# Danio rerio mrpl47 (Large ribosomal subunit protein uL29m)

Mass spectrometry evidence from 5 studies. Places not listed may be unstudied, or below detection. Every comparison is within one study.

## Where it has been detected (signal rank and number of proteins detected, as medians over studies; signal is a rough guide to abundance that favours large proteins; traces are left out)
- PAC2 cells; #2600 of 6400 (1 study)
- liver; #2600 of 5200 (1 study)
- larval trunk; #2800 of 5700 (1 study)
- embryo; #2400 of 3800 (1 study)
- ventricle; #2900 of 5000 (1 study)

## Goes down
- day 28 (late stationary phase) vs day 4 (early exponential phase), in zebrafish PAC2 embryonic cell line cultured cells: 1.8-fold (n=3)
- day 18 (early stationary phase) vs day 7 (mid-exponential phase), in zebrafish PAC2 embryonic cell line cultured cells: 2.2-fold (n=3)